# Toxoplasma gondii TGGT1_216860, DEAD (Asp-Glu-Ala-Asp) box polypeptide DDX39

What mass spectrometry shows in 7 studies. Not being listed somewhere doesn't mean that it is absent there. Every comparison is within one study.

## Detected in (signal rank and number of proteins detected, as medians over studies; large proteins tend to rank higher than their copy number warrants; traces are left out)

cultured cells | #44 of 2600 (1 study)
tachyzoites | #100 of 4400 (3 studies, 38 to 150)

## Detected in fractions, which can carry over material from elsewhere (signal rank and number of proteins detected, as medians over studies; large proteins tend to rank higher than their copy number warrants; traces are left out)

tachyzoites, cytoskeleton | #290 of 980 (1 study)

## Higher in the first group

Toxoplasma gondii infection vs uninfected — cultured human cells — quantified only in infected (n=6)

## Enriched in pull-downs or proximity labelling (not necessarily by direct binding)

SDHB-HA pull-down vs QCR2-HA pull-down — anti-HA immunoprecipitations from Toxoplasma gondii tachyzoites — 7.4-fold (n=4)